== Copper add-back during BCS chelation in human NALM6 leukemia cells: polar metabolites ==

NALM6 leukemia cells treated with the copper chelator bathocuproinedisulfonic acid (BCS) were compared with cells given BCS together with 50 uM copper(II) chloride for 6-8 days. Supplying excess copper overcomes the chelator, so this comparison shows which BCS effects depend on copper. Polar metabolites were measured by targeted HILIC LC-MS.

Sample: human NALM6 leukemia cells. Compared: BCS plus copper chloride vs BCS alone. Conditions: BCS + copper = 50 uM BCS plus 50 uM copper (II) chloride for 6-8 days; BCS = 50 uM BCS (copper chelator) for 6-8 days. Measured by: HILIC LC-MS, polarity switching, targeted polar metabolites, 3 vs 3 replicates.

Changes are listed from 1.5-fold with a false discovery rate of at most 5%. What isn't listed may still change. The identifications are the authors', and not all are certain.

Of 71 compounds compared, 22 were higher and 16 lower in “BCS + copper” than in “BCS”.

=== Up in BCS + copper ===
Aspartic acid: 16-fold, 3/3 agree; Phosphoenolpyruvic acid: 9.2-fold, 3/3 agree; UDP-GlcNAc: 7-fold, 3/3 agree; UTP: 5.4-fold, 3/3 agree; CTP: 4.9-fold, 3/3 agree; CAR 4:0: 4.8-fold, 3/3 agree; Citric acid: 3.6-fold, 3/3 agree; Cystathionine: 3.5-fold, 3/3 agree; 3-Phosphoglyceric acid: 2.9-fold, 3/3 agree; 5'-Methylthioadenosine: 2.7-fold, 3/3 agree; Phosphocholine: 2.7-fold, 3/3 agree; cis-Aconitic acid: 2.3-fold, 3/3 agree.
N-Formylmethionine: 2.2-fold, 3/3 agree; Fumaric acid: 2-fold, 3/3 agree; ATP: 1.9-fold, 3/3 agree; NADP+: 1.9-fold, 3/3 agree; CDP: 1.8-fold, 3/3 agree; Sarcosine: 1.7-fold, 3/3 agree; Alanine: 1.7-fold, 3/3 agree; S-Adenosylmethionine: 1.7-fold, 3/3 agree; UDP: 1.6-fold, 3/3 agree; NADPH: 1.6-fold, 3/3 agree.

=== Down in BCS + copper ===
Dihydroorotic acid: 200-fold, 3/3 agree; Carbamoylaspartic acid: 140-fold, 3/3 agree; IMP: 45-fold, 3/3 agree; Glycerol 3-phosphate: 22-fold, 3/3 agree; Saccharopine: 8-fold, 3/3 agree; Sedoheptulose 7-phosphate: 7.7-fold, 3/3 agree; GMP: 6.2-fold, 3/3 agree; Ribose 1-phosphate: 4-fold, 3/3 agree; Hexose phosphate: 3.6-fold, 3/3 agree; Fructose 1,6-bisphosphate: 3.3-fold, 3/3 agree; Glucose 6-phosphate: 3.2-fold, 3/3 agree; NADH: 2.7-fold, 3/3 agree; Guanidoacetic acid: 2.4-fold, 3/3 agree; Lysine: 1.7-fold, 3/3 agree; GDP: 1.6-fold, 3/3 agree.
Succinic acid: 1.6-fold, 3/3 agree.

Copper brings dihydroorotate and carbamoylaspartate back down by more than a hundredfold. It also restores aspartate, pyrimidine triphosphates (UTP, CTP) and citrate. Untreated cells closely resemble the copper-supplemented cells, indicating an essentially complete rescue.